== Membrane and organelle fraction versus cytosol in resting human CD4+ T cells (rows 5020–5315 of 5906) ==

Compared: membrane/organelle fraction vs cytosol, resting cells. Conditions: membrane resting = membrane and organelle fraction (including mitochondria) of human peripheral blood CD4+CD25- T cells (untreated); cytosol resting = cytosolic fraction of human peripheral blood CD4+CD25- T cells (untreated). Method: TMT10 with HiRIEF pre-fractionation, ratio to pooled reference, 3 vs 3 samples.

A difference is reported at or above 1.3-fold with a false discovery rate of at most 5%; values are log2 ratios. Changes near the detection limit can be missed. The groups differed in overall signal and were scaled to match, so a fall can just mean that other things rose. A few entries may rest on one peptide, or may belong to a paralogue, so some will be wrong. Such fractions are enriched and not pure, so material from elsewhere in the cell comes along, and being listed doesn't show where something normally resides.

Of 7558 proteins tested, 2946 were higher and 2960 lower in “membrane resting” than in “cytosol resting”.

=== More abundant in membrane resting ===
- Centromere protein V (CENPV)  +0.7, 3/3 agree, q=0.02
- Splicing factor Cactin (CACTIN)  +0.7, 3/3 agree, q=0.01
- U4/U6 small nuclear ribonucleoprotein Prp31 (PRPF31)  +0.7, 3/3 agree, q=0.01
- Disrupted in schizophrenia 1 protein (DISC1)  +0.7, 2/2 agree, q=0.02
- SR-related and CTD-associated factor 4 (SCAF4)  +0.7, 3/3 agree, q=0.01
- U4/U6.U5 small nuclear ribonucleoprotein 27 kDa protein (SNRNP27)  +0.7, 3/3 agree, q=0.01
- heme oxygenase 1 (HMOX1)  +0.7, 3/3 agree, q=0.01
- peroxisomal membrane protein 2 (PXMP2)  +0.7, 3/3 agree, q=0.001
- Protein IWS1 homolog (IWS1)  +0.7, 3/3 agree, q=0.009
- Double-strand break repair protein MRE11 (MRE11)  +0.7, 3/3 agree, q=0.003
- transmembrane protein 201 (TMEM201)  +0.7, 3/3 agree, q=0.02
- Protein PML (PML)  +0.7, 3/3 agree, q=0.008
- AT-rich interactive domain-containing protein 3B (ARID3B)  +0.7, 3/3 agree, q=0.008
- Heterogeneous nuclear ribonucleoprotein H2 (HNRNPH2)  +0.7, 3/3 agree, q=0.01
- General transcription factor IIH subunit 2 (GTF2H2)  +0.7, 3/3 agree, q=0.007
- ATP-dependent DNA helicase Q5 (RECQL5)  +0.7, 3/3 agree, q=0.008
- RNA-binding protein 34 (RBM34)  +0.7, 3/3 agree, q=0.01
- SEC14-like protein 1 (SEC14L1)  +0.7, 3/3 agree, q=0.005
- T-cell antigen CD7 (CD7)  +0.7, 3/3 agree, q=0.005
- DNA-directed RNA polymerase III subunit RPC4 (POLR3D)  +0.7, 3/3 agree, q=0.002
- Zinc finger protein 579 (ZNF579)  +0.7, 3/3 agree, q=0.005
- ELAV-like protein 1 (ELAVL1)  +0.7, 3/3 agree, q=0.02
- CD40 ligand (CD40LG)  +0.7, 3/3 agree, q=0.007
- MAU2 chromatid cohesion factor homolog (MAU2)  +0.7, 3/3 agree, q=0.01
- Exosome complex component RRP4 (EXOSC2)  +0.7, 3/3 agree, q=0.007
- U5 small nuclear ribonucleoprotein 200 kDa helicase (SNRNP200)  +0.7, 3/3 agree, q=0.01
- Immunoglobulin superfamily member 8 (IGSF8)  +0.7, 3/3 agree, q=0.02
- Amphoterin-induced protein 1 (AMIGO1)  +0.7, 3/3 agree, q=0.005
- Zinc transporter ZIP10 (SLC39A10)  +0.7, 3/3 agree, q=0.0008
- cell adhesion molecule 1 (CADM1)  +0.7, 2/2 agree, q=0.008
- Parafibromin (CDC73)  +0.7, 3/3 agree, q=0.01
- RING-type E3 ubiquitin-protein ligase PPIL2 (PPIL2)  +0.7, 3/3 agree, q=0.01
- Thioredoxin-like protein 4A (TXNL4A)  +0.7, 3/3 agree, q=0.006
- Band 4.1-like protein 3 (EPB41L3)  +0.7, 2/2 agree, q=0.05
- Helicase ARIP4 (RAD54L2)  +0.7, 3/3 agree, q=0.007
- Probable RNA-binding protein 19 (RBM19)  +0.7, 3/3 agree, q=0.01
- Apolipoprotein L3 (APOL3)  +0.7, 3/3 agree, q=0.003
- Mediator of RNA polymerase II transcription subunit 20 (MED20)  +0.7, 3/3 agree, q=0.01
- WW domain-containing oxidoreductase (WWOX)  +0.7, 3/3 agree, q=0.006
- KH domain-containing RNA-binding protein QKI (QKI)  +0.7, 3/3 agree, q=0.01
- Scaffold attachment factor B2 (SAFB2)  +0.7, 3/3 agree, q=0.01
- SDA1 domain containing 1 (SDAD1)  +0.7, 3/3 agree, q=0.008
- DNA cross-link repair 1C (DCLRE1C)  +0.7, 3/3 agree, q=0.009
- U11/U12 small nuclear ribonucleoprotein 48 kDa protein (SNRNP48)  +0.7, 3/3 agree, q=0.03
- REST corepressor 1 (RCOR1)  +0.7, 3/3 agree, q=0.03
- E3 ubiquitin-protein ligase UHRF2 (UHRF2)  +0.7, 3/3 agree, q=0.009
- Splicing factor ESS-2 homolog (ESS2)  +0.7, 3/3 agree, q=0.006
- Dedicator of cytokinesis protein 10 (DOCK10)  +0.7, 3/3 agree, q=0.005
- maestro heat like repeat family member 8 (MROH8)  +0.7, 3/3 agree, q=0.004
- Phosphorylase b kinase regulatory subunit alpha, skeletal muscle isoform (PHKA1)  +0.7, 2/2 agree, q=0.01
- Heterogeneous nuclear ribonucleoprotein H (HNRNPH1)  +0.7, 3/3 agree, q=0.04
- Zinc finger protein 655 (ZNF655)  +0.7, 3/3 agree, q=0.02
- Retinoblastoma-like protein 2 (RBL2)  +0.7, 3/3 agree, q=0.005
- Nucleoplasmin-3 (NPM3)  +0.7, 3/3 agree, q=0.006
- Zinc finger protein 831 (ZNF831)  +0.7, 3/3 agree, q=0.02
- Beta-catenin-like protein 1 (CTNNBL1)  +0.7, 3/3 agree, q=0.02
- dicarbonyl/L-xylulose reductase (DCXR)  +0.7, 3/3 agree, q=0.004
- WD repeat-containing protein 5 (WDR5)  +0.7, 3/3 agree, q=0.008
- Protein Red (IK)  +0.7, 3/3 agree, q=0.01
- Clathrin interactor 1 (CLINT1)  +0.7, 3/3 agree, q=0.02
- Brain acid soluble protein 1 (BASP1)  +0.7, 3/3 agree, q=0.003
- Zinc finger protein 592 (ZNF592)  +0.7, 3/3 agree, q=0.02
- E3 SUMO-protein ligase CBX4 (CBX4)  +0.7, 3/3 agree, q=0.02
- Integrator complex subunit 8 (INTS8)  +0.7, 3/3 agree, q=0.01
- Zinc finger protein 652 (ZNF652)  +0.7, 3/3 agree, q=0.01
- syntaxin 3 (STX3)  +0.7, 3/3 agree, q=0.02
- Protein KRI1 homolog (KRI1)  +0.7, 3/3 agree, q=0.02
- p21-activated protein kinase-interacting protein 1 (PAK1IP1)  +0.7, 3/3 agree, q=0.02
- squamous cell carcinoma antigen recognized by T-cells 3 (SART3)  +0.7, 3/3 agree, q=0.004
- Guanine nucleotide-binding protein-like 3-like protein (GNL3L)  +0.7, 3/3 agree, q=0.008
- Zinc finger RNA-binding protein (ZFR)  +0.7, 3/3 agree, q=0.02
- cell cycle and apoptosis regulator 2 (CCAR2)  +0.7, 3/3 agree, q=0.004
- G protein pathway suppressor 2 (GPS2)  +0.7, 3/3 agree, q=0.007
- Transcription initiation factor TFIID subunit 5 (TAF5)  +0.7, 3/3 agree, q=0.01
- Transcription initiation factor TFIID subunit 4 (TAF4)  +0.7, 3/3 agree, q=0.02
- U3 small nucleolar RNA-associated protein 25 homolog (UTP25)  +0.7, 3/3 agree, q=0.01
- Zinc finger protein 609 (ZNF609)  +0.7, 3/3 agree, q=0.006
- Zinc finger protein 668 (ZNF668)  +0.7, 3/3 agree, q=0.006
- Cleavage stimulation factor subunit 1 (CSTF1)  +0.7, 3/3 agree, q=0.01
- Remodeling and spacing factor 1 (RSF1)  +0.7, 3/3 agree, q=0.02
- DNA mismatch repair protein Msh3 (MSH3)  +0.7, 3/3 agree, q=0.02
- Prolyl 3-hydroxylase 1 (P3H1)  +0.7, 3/3 agree, q=0.02
- Signal recognition particle subunit SRP54 (SRP54)  +0.7, 3/3 agree, q=0.002
- Probable ATP-dependent RNA helicase DDX17 (DDX17)  +0.7, 3/3 agree, q=0.009
- Ribosomal biogenesis protein LAS1L (LAS1L)  +0.7, 3/3 agree, q=0.03
- WW domain-binding protein 11 (WBP11)  +0.7, 3/3 agree, q=0.008
- Chromatin target of PRMT1 protein (CHTOP)  +0.7, 3/3 agree, q=0.01
- Guanine nucleotide-binding protein-like 3 (GNL3)  +0.7, 3/3 agree, q=0.009
- Transcriptional adapter 1 (TADA1)  +0.6, 3/3 agree, q=0.03
- polypyrimidine tract binding protein 1 (PTBP1)  +0.6, 3/3 agree, q=0.01
- host cell factor C1 (HCFC1)  +0.6, 3/3 agree, q=0.01
- Multiple myeloma tumor-associated protein 2 (MMTAG2)  +0.6, 3/3 agree, q=0.02
- BRCA1-A complex subunit RAP80 (UIMC1)  +0.6, 3/3 agree, q=0.02
- U3 small nucleolar ribonucleoprotein protein IMP3 (IMP3)  +0.6, 3/3 agree, q=0.01
- Ribosome biogenesis protein BMS1 homolog (BMS1)  +0.6, 3/3 agree, q=0.02
- Replication factor C subunit 5 (RFC5)  +0.6, 3/3 agree, q=0.007
- Zinc fingers and homeoboxes protein 2 (ZHX2)  +0.6, 3/3 agree, q=0.008
- Chromodomain-helicase-DNA-binding protein 2 (CHD2)  +0.6, 3/3 agree, q=0.01
- ETS-related transcription factor Elf-1 (ELF1)  +0.6, 3/3 agree, q=0.01
- Ceramide kinase (CERK)  +0.6, 3/3 agree, q=0.006
- exosome component 1 (EXOSC1)  +0.6, 3/3 agree, q=0.006
- Exosome complex component MTR3 (EXOSC6)  +0.6, 3/3 agree, q=0.01
- Ras-related protein Rab-32 (RAB32)  +0.6, 2/2 agree, q=0.05
- Double-stranded RNA-specific adenosine deaminase (ADAR)  +0.6, 3/3 agree, q=0.02
- zinc finger and SCAN domain containing 26 (ZSCAN26)  +0.6, 3/3 agree, q=0.008
- RNA-binding protein 39 (RBM39)  +0.6, 3/3 agree, q=0.02
- glucocorticoid modulatory element binding protein 2 (GMEB2)  +0.6, 3/3 agree, q=0.01
- Exosome complex component RRP42 (EXOSC7)  +0.6, 3/3 agree, q=0.005
- Transcription intermediary factor 1-beta (TRIM28)  +0.6, 3/3 agree, q=0.006
- Programmed cell death protein 7 (PDCD7)  +0.6, 3/3 agree, q=0.03
- Integrator complex subunit 13 (INTS13)  +0.6, 3/3 agree, q=0.01
- MRG/MORF4L-binding protein (MRGBP)  +0.6, 3/3 agree, q=0.02
- Transcription elongation regulator 1 (TCERG1)  +0.6, 3/3 agree, q=0.008
- PWWP domain-containing protein 2B (PWWP2B)  +0.6, 2/2 agree, q=0.02
- Cleavage and polyadenylation specificity factor subunit 2 (CPSF2)  +0.6, 3/3 agree, q=0.01
- Zinc finger protein 267 (ZNF267)  +0.6, 2/2 agree, q=0.03
- Pleiotropic regulator 1 (PLRG1)  +0.6, 3/3 agree, q=0.01
- metastasis associated 1 family member 3 (MTA3)  +0.6, 3/3 agree, q=0.01
- aldehyde dehydrogenase 7 family member A1 (ALDH7A1)  +0.6, 3/3 agree, q=0.01
- Ras-related protein Rab-19 (RAB19)  +0.6, 3/3 agree, q=0.005
- Anoctamin-9 (ANO9)  +0.6, 3/3 agree, q=0.008
- Striatin-4 (STRN4)  +0.6, 3/3 agree, q=0.02
- Diacylglycerol lipase-beta (DAGLB)  +0.6, 3/3 agree, q=0.003
- Inositol hexakisphosphate kinase 1 (IP6K1)  +0.6, 3/3 agree, q=0.0008
- Zinc finger protein with KRAB and SCAN domains 8 (ZKSCAN8)  +0.6, 2/2 agree, q=0.04
- integrator complex subunit 2 (INTS2)  +0.6, 3/3 agree, q=0.04
- IKAROS family zinc finger 1 (IKZF1)  +0.6, 3/3 agree, q=0.02
- Protein EOLA1 (EOLA1)  +0.6, 2/2 agree, q=0.04
- Mediator of RNA polymerase II transcription subunit 14 (MED14)  +0.6, 3/3 agree, q=0.02
- zinc finger protein 417 (ZNF417)  +0.6, 2/2 agree, q=0.05
- tRNA (adenine(58)-N(1))-methyltransferase non-catalytic subunit TRM6 (TRMT6)  +0.6, 3/3 agree, q=0.004
- Kinetochore-associated protein NSL1 homolog (NSL1)  +0.6, 3/3 agree, q=0.02
- Lysine-specific demethylase 3B (KDM3B)  +0.6, 3/3 agree, q=0.007
- Aquaporin-3 (AQP3)  +0.6, 3/3 agree, q=0.009
- Poly(A) polymerase gamma (PAPOLG)  +0.6, 3/3 agree, q=0.02
- Zinc transporter ZIP6 (SLC39A6)  +0.6, 3/3 agree, q=0.05
- Tuftelin-interacting protein 11 (TFIP11)  +0.6, 3/3 agree, q=0.01
- T-box transcription factor TBX21 (TBX21)  +0.6, 3/3 agree, q=0.004
- PHD and ring finger domains 1 (PHRF1)  +0.6, 3/3 agree, q=0.01
- Structural maintenance of chromosomes protein 3 (SMC3)  +0.6, 3/3 agree, q=0.02
- RNA exonuclease 4 (REXO4)  +0.6, 3/3 agree, q=0.01
- Heterogeneous nuclear ribonucleoprotein U-like protein 1 (HNRNPUL1)  +0.6, 3/3 agree, q=0.003
- Endophilin-A2 (SH3GL1)  +0.6, 3/3 agree, q=0.005
- Bifunctional polynucleotide phosphatase/kinase (PNKP)  +0.6, 3/3 agree, q=0.02
- DEAD-box helicase 55 (DDX55)  +0.6, 3/3 agree, q=0.007
- Cell growth-regulating nucleolar protein (LYAR)  +0.6, 3/3 agree, q=0.02
- DEAD-box helicase 41 (DDX41)  +0.6, 3/3 agree, q=0.02
- Ribosome quality control complex subunit TCF25 (TCF25)  +0.6, 3/3 agree, q=0.006

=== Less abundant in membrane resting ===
- Sorting nexin-3 (SNX3)  -0.7, 3/3 agree, q=0.001
- zinc finger protein 598 (ZNF598)  -0.7, 3/3 agree, q=0.003
- Protein mago nashi homolog (MAGOH)  -0.7, 3/3 agree, q=0.006
- FYVE and coiled-coil domain-containing protein 1 (FYCO1)  -0.7, 3/3 agree, q=0.0007
- Ribonuclease H2 subunit B (RNASEH2B)  -0.7, 3/3 agree, q=0.004
- SH3 domain-binding protein 5-like (SH3BP5L)  -0.7, 3/3 agree, q=0.0007
- Large ribosomal subunit protein eL30 (RPL30)  -0.7, 3/3 agree, q=0.002
- ATP-dependent DNA/RNA helicase DHX36 (DHX36)  -0.7, 3/3 agree, q=0.004
- Pleckstrin homology domain-containing family A member 5 (PLEKHA5)  -0.7, 3/3 agree, q=0.004
- Integrator complex assembly factor WDR73 (WDR73)  -0.7, 3/3 agree, q=0.003
- Actin-related protein 5 (ACTR5)  -0.7, 3/3 agree, q=0.007
- Serine/threonine-protein kinase ULK1 (ULK1)  -0.7, 3/3 agree, q=0.03
- Tropomodulin-2 (TMOD2)  -0.7, 3/3 agree, q=0.009
- Histidine-rich glycoprotein (HRG)  -0.7, 3/3 agree, q=0.005
- Centrobin (CNTROB)  -0.7, 3/3 agree, q=0.009
- Carboxypeptidase N subunit 2 (CPN2)  -0.7, 2/2 agree, q=0.004
- Importin subunit alpha-1 (KPNA2)  -0.7, 3/3 agree, q=0.004
- LIM domain kinase 2 (LIMK2)  -0.7, 3/3 agree, q=0.001
- Sialate O-acetylesterase (SIAE)  -0.7, 3/3 agree, q=0.003
- Transcription initiation factor IIA subunit 2 (GTF2A2)  -0.7, 3/3 agree, q=0.001
- kinesin family member 16B (KIF16B)  -0.7, 3/3 agree, q=0.002
- PALM2-AKAP2 fusion protein (PALM2AKAP2)  -0.7, 3/3 agree, q=0.004
- Proteasome subunit beta type-4 (PSMB4)  -0.7, 3/3 agree, q=0.002
- coiled-coil domain containing 28A (CCDC28A)  -0.7, 3/3 agree, q=0.03
- Large ribosomal subunit protein eL29 (RPL29)  -0.7, 3/3 agree, q=0.01
- Early estrogen-induced gene 1 protein (EEIG1)  -0.7, 3/3 agree, q=0.005
- Anaphase-promoting complex subunit 2 (ANAPC2)  -0.7, 3/3 agree, q=0.02
- Histone acetyltransferase KAT8 (KAT8)  -0.7, 3/3 agree, q=0.006
- glutathione peroxidase 3 (GPX3)  -0.7, 2/2 agree, q=0.02
- GATOR1 complex protein DEPDC5 (DEPDC5)  -0.7, 3/3 agree, q=0.002
- E74 like ETS transcription factor 4 (ELF4)  -0.7, 3/3 agree, q=0.02
- Zinc finger HIT domain-containing protein 2 (ZNHIT2)  -0.7, 2/2 agree, q=0.008
- Protein Hook homolog 2 (HOOK2)  -0.7, 3/3 agree, q=0.0006
- D-aminoacyl-tRNA deacylase 1 (DTD1)  -0.7, 3/3 agree, q=0.001
- Zinc finger protein 624 (ZNF624)  -0.7, 3/3 agree, q=0.001
- Transcription factor EB (TFEB)  -0.7, 3/3 agree, q=0.01
- adaptor related protein complex 3 delta 1 subunit (AP3D1)  -0.7, 3/3 agree, q=0.001
- CCR4-NOT transcription complex subunit 6-like (CNOT6L)  -0.7, 3/3 agree, q=0.01
- Aryl hydrocarbon receptor nuclear translocator (ARNT)  -0.7, 3/3 agree, q=0.004
- Eosinophil peroxidase (EPX)  -0.7, 2/2 agree, q=0.04
- Collagen alpha-1(VI) chain (COL6A1)  -0.7, 2/2 agree, q=0.004
- AP-1 complex subunit gamma-1 (AP1G1)  -0.7, 3/3 agree, q=0.0007
- Proline and serine-rich protein 2 (PROSER2)  -0.7, 2/2 agree, q=0.02
- Phosphatidylinositol-3,5-bisphosphate 3-phosphatase MTMR2 (MTMR2)  -0.7, 3/3 agree, q=0.02
- Gamma-aminobutyric acid receptor-associated protein-like 2 (GABARAPL2)  -0.7, 3/3 agree, q=0.004
- Large ribosomal subunit protein uL23 (RPL23A)  -0.7, 3/3 agree, q=0.002
- tankyrase (TNKS)  -0.7, 2/2 agree, q=0.003
- ISG15 ubiquitin-like modifier (ISG15)  -0.7, 3/3 agree, q=0.001
- Proliferating cell nuclear antigen (PCNA)  -0.7, 3/3 agree, q=0.001
- Transcriptional regulator protein Pur-beta (PURB)  -0.7, 3/3 agree, q=0.0008
- Heat shock cognate 71 kDa protein (HSPA8)  -0.7, 3/3 agree, q=0.0007
- Ribonuclease H2 subunit A (RNASEH2A)  -0.7, 3/3 agree, q=0.001
- heterogeneous nuclear ribonucleoprotein H1 (H) (HNRNPH1)  -0.7, 3/3 agree, q=0.04
- Golgi-specific brefeldin A-resistance guanine nucleotide exchange factor 1 (GBF1)  -0.7, 3/3 agree, q=0.0007
- E3 ubiquitin-protein ligase makorin-1 (MKRN1)  -0.7, 3/3 agree, q=0.001
- Glyoxylate reductase/hydroxypyruvate reductase (GRHPR)  -0.7, 3/3 agree, q=0.002
- F-box only protein 42 (FBXO42)  -0.7, 3/3 agree, q=0.04
- N-myc-interactor (NMI)  -0.7, 3/3 agree, q=0.003
- SPECC1L-ADORA2A readthrough (NMD candidate) (SPECC1L-ADORA2A)  -0.7, 3/3 agree, q=0.005
- Beta-hexosaminidase subunit alpha (HEXA)  -0.7, 3/3 agree, q=0.0005
- Transcriptional activator protein Pur-alpha (PURA)  -0.7, 3/3 agree, q=0.002
- N-acetylglucosamine-6-sulfatase (GNS)  -0.7, 3/3 agree, q=0.001
- Dipeptidyl peptidase 1 (CTSC)  -0.7, 3/3 agree, q=0.007
- Ubiquitin-associated protein 2-like (UBAP2L)  -0.7, 3/3 agree, q=0.02
- TNFAIP3-interacting protein 2 (TNIP2)  -0.7, 3/3 agree, q=0.009
- Large ribosomal subunit protein eL15 (RPL15)  -0.7, 3/3 agree, q=0.005
- UV radiation resistance-associated gene protein (UVRAG)  -0.7, 3/3 agree, q=0.003
- WASH complex subunit 2C (WASHC2C)  -0.7, 3/3 agree, q=0.001
- dual specificity tyrosine phosphorylation regulated kinase 1A (DYRK1A)  -0.7, 3/3 agree, q=0.004
- SHC-transforming protein 1 (SHC1)  -0.7, 3/3 agree, q=0.0009
- C-type lectin domain family 3 member B (CLEC3B)  -0.7, 2/2 agree, q=0.01
- Gamma-glutamyl hydrolase (GGH)  -0.7, 3/3 agree, q=0.002
- Clathrin heavy chain 1 (CLTC)  -0.7, 3/3 agree, q=0.0007
- Beta-chimaerin (CHN2)  -0.7, 3/3 agree, q=0.004
- ring finger protein 41 (RNF41)  -0.7, 3/3 agree, q=0.002
- Coiled-coil and C2 domain-containing protein 1B (CC2D1B)  -0.7, 3/3 agree, q=0.0008
- EF-hand domain-containing protein D2 (EFHD2)  -0.7, 3/3 agree, q=0.006
- short coiled-coil protein (SCOC)  -0.7, 2/2 agree, q=0.05
- Proteasome subunit beta type-1 (PSMB1)  -0.7, 3/3 agree, q=0.001
- Nuclear pore complex protein Nup88 (NUP88)  -0.7, 3/3 agree, q=0.008
- Phosphatidate phosphatase LPIN2 (LPIN2)  -0.7, 2/2 agree, q=0.01
- Serine/threonine-protein kinase RIO1 (RIOK1)  -0.7, 3/3 agree, q=0.02
- Golgin subfamily A member 3 (GOLGA3)  -0.7, 3/3 agree, q=0.001
- MMS22 like, DNA repair protein (MMS22L)  -0.7, 2/2 agree, q=0.004
- carbonic anhydrase 1 (CA1)  -0.7, 2/2 agree, q=0.01
- SH3 domain binding protein 1 (SH3BP1)  -0.7, 3/3 agree, q=0.001
- DnaJ homolog subfamily A member 4 (DNAJA4)  -0.7, 3/3 agree, q=0.0008
- CCR4-NOT transcription complex subunit 1 (CNOT1)  -0.7, 3/3 agree, q=0.001
- Hereditary hemochromatosis protein (HFE)  -0.7, 2/2 agree, q=0.01
- Segment polarity protein dishevelled homolog DVL-3 (DVL3)  -0.7, 2/2 agree, q=0.007
- RING finger protein unkempt homolog (UNK)  -0.7, 3/3 agree, q=0.002
- Spectrin beta chain, non-erythrocytic 2 (SPTBN2)  -0.7, 2/2 agree, q=0.01
- ENSP00000451235.1  -0.7, 3/3 agree, q=0.001
- Transcription factor E3 (TFE3)  -0.7, 3/3 agree, q=0.01
- Zinc finger MIZ domain-containing protein 2 (ZMIZ2)  -0.7, 2/2 agree, q=0.03
- WD repeat domain 41 (WDR41)  -0.7, 2/2 agree, q=0.04
- Transcription elongation factor A protein 1 (TCEA1)  -0.7, 3/3 agree, q=0.0007
- Myosin light chain 6B (MYL6B)  -0.7, 2/2 agree, q=0.03
- checkpoint kinase 2 (CHEK2)  -0.7, 3/3 agree, q=0.001
- Large ribosomal subunit protein eL6 (RPL6)  -0.7, 3/3 agree, q=0.001
- cAMP-dependent protein kinase type II-alpha regulatory subunit (PRKAR2A)  -0.7, 3/3 agree, q=0.0006
- Ras GTPase-activating protein-binding protein 2 (G3BP2)  -0.7, 3/3 agree, q=0.001
- Tumor necrosis factor alpha-induced protein 3 (TNFAIP3)  -0.7, 3/3 agree, q=0.001
- Serine/threonine-protein kinase Nek4 (NEK4)  -0.7, 3/3 agree, q=0.008
- Sorting nexin-8 (SNX8)  -0.7, 2/2 agree, q=0.01
- Serine-rich coiled-coil domain-containing protein 2 (CCSER2)  -0.7, 3/3 agree, q=0.04
- Queuosine-tRNA galactosyltransferase (B3GNTL1)  -0.6, 2/2 agree, q=0.01
- Constitutive coactivator of PPAR-gamma-like protein 2 (FAM120C)  -0.6, 3/3 agree, q=0.002
- RB1-inducible coiled-coil protein 1 (RB1CC1)  -0.6, 3/3 agree, q=0.001
- Ribonuclease H2 subunit C (RNASEH2C)  -0.6, 3/3 agree, q=0.0007
- Peptidyl-prolyl cis-trans isomerase FKBP3 (FKBP3)  -0.6, 3/3 agree, q=0.001
- Protein FAM117A (FAM117A)  -0.6, 3/3 agree, q=0.001
- calcium voltage-gated channel auxiliary subunit beta 3 (CACNB3)  -0.6, 2/2 agree, q=0.02
- U7 snRNA-associated Sm-like protein LSm11 (LSM11)  -0.6, 2/2 agree, q=0.02
- E3 ubiquitin-protein ligase TRIM56 (TRIM56)  -0.6, 3/3 agree, q=0.002
- Tissue alpha-L-fucosidase (FUCA1)  -0.6, 3/3 agree, q=0.003
- Transcription regulator protein BACH2 (BACH2)  -0.6, 3/3 agree, q=0.01
- Ubiquitin carboxyl-terminal hydrolase 10 (USP10)  -0.6, 3/3 agree, q=0.001
- Arylsulfatase B (ARSB)  -0.6, 3/3 agree, q=0.02
- arginine demethylase and lysine hydroxylase (JMJD6)  -0.6, 3/3 agree, q=0.001
- Huntingtin-interacting protein 1-related protein (HIP1R)  -0.6, 3/3 agree, q=0.0008
- mRNA-decapping enzyme 1B (DCP1B)  -0.6, 3/3 agree, q=0.003
- phosphatidylinositol binding clathrin assembly protein (PICALM)  -0.6, 3/3 agree, q=0.0008
- La-related protein 4B (LARP4B)  -0.6, 3/3 agree, q=0.004
- Transcription initiation factor IIA subunit 1 (GTF2A1)  -0.6, 3/3 agree, q=0.002
- Gamma-tubulin complex component 4 (TUBGCP4)  -0.6, 3/3 agree, q=0.02
- N-alpha-acetyltransferase 20 (NAA20)  -0.6, 3/3 agree, q=0.008
- Phosphatidylinositol 5-phosphate 4-kinase type-2 alpha (PIP4K2A)  -0.6, 3/3 agree, q=0.001
- General vesicular transport factor p115 (USO1)  -0.6, 3/3 agree, q=0.0005
- ENSP00000457363.1  -0.6, 2/2 agree, q=0.03
- Amyloid-beta A4 precursor protein-binding family A member 2 (APBA2)  -0.6, 3/3 agree, q=0.01
- Hormone-sensitive lipase (LIPE)  -0.6, 3/3 agree, q=0.003
- myosin IXA (MYO9A)  -0.6, 3/3 agree, q=0.001
- BTB/POZ domain-containing adapter for CUL3-mediated RhoA degradation protein 3 (KCTD10)  -0.6, 3/3 agree, q=0.001
- Ras-related GTP-binding protein C (RRAGC)  -0.6, 3/3 agree, q=0.001
- Serine/threonine-protein kinase Kist (UHMK1)  -0.6, 2/2 agree, q=0.008
- carboxypeptidase B2 (CPB2)  -0.6, 2/2 agree, q=0.03
- Activated RNA polymerase II transcriptional coactivator p15 (SUB1)  -0.6, 3/3 agree, q=0.0007
- 40-kDa huntingtin-associated protein (F8A1)  -0.6, 3/3 agree, q=0.01
- coiled-coil domain containing 88A (CCDC88A)  -0.6, 3/3 agree, q=0.006
- HPS1, biogenesis of lysosomal organelles complex 3 subunit 1 (HPS1)  -0.6, 2/2 agree, q=0.02
- Heat shock 70 kDa protein 1B (HSPA1B)  -0.6, 3/3 agree, q=0.0009
- 26S proteasome non-ATPase regulatory subunit 7 (PSMD7)  -0.6, 3/3 agree, q=0.002
- cAMP-dependent protein kinase catalytic subunit beta (PRKACB)  -0.6, 3/3 agree, q=0.02
- Queuine tRNA-ribosyltransferase accessory subunit 2 (QTRT2)  -0.6, 3/3 agree, q=0.002
- Protein zer-1 homolog (ZER1)  -0.6, 3/3 agree, q=0.003
- R3H domain-containing protein 1 (R3HDM1)  -0.6, 3/3 agree, q=0.006
- Craniofacial development protein 1 (CFDP1)  -0.6, 3/3 agree, q=0.0007